# CRISPR-associated protein Cas8b (cas8b) in Haloferax volcanii

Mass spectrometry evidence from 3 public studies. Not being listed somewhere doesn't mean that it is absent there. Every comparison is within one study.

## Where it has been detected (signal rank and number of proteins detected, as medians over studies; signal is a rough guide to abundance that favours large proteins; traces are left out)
- cultured cells; #150 of 2100 (2 studies, 130 to 170)

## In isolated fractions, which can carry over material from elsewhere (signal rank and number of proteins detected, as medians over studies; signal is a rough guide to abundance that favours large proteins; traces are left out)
- cultured cells, soluble fraction; #340 of 2200 (1 study)
- cultured cells, membranes; #660 of 2200 (1 study)